# Small molecules in human blood plasma from euploid donors, positive-ion metabolomics

Plasma was collected from children and adults without trisomy 21 (euploid controls), of both sexes and aged from infancy to late adulthood. They served as the comparison group in a study of Down syndrome. Metabolites were extracted with cold methanol, acetonitrile and water and profiled by untargeted liquid chromatography–mass spectrometry in positive ion mode.

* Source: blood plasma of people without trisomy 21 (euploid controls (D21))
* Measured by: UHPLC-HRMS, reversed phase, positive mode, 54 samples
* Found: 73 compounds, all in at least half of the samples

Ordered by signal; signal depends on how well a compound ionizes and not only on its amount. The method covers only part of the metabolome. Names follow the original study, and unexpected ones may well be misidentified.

* Valine
* Leucine or Isoleucine
* Proline
* Tryptophan
* Carnitine
* Creatinine
* Choline
* Phenylalanine
* Creatine
* Alanine
* Acetylcarnitine
* Lysine
* N-Methylethanolamine phosphate
* Glutamine
* Tyrosine
* Methionine
* 5,6-Dihydrothymine
* CAR 8:1
* 5-Oxoproline
* Dimethylglycine
* Ornithine
* CAR 8:0
* Threonine
* Kynurenine
* CAR 10:1
* Histidine
* N-Amidinoaspartic acid
* Glycine
* Picolinic acid
* Arginine
* CAR 3:0
* Bilirubin
* Glutamic acid
* CAR 4:0;OH
* Anthranilic acid
* Xanthine
* Phosphoserine
* CAR 4:0
* CAR 12:1
* Serine
* CAR 12:0
* Uracil
* Indole-3-acetic acid
* 5-Hydroxyisouric acid
* Pyridoxamine 5'-phosphate
* Asparagine
* Cysteine
* Allantoic acid
* Citrulline
* Aspartic acid
* Hypoxanthine
* N6-Methyllysine
* Indole
* gamma-Oxalocrotonic acid
* CAR 6:0
* Homocysteine
* Cystine
* Taurine
* Formylkynurenine
* CAR 5:1
* 2',3'-Cyclic CMP
* CAR 14:0
* Cysteinylglycine
* IDP
* Sphinganine 1-phosphate
* Spermidine
* N-Acylglutamic acid
* Cadaverine
* Indoxyl
* 6-Hydroxykynurenic acid [found in 53 of 54]
* Quinolinic acid [found in 48 of 54]
* Spermine
* Carnosine [found in 48 of 54]

Branched-chain amino acids, proline and tryptophan lead the list, followed by carnitine, creatinine and choline, as expected for positive-mode plasma extracts. A ladder of acylcarnitines from C3 to C14 is detected. Several kynurenine-pathway metabolites are also present, including kynurenine, formylkynurenine, picolinic acid and anthranilic acid.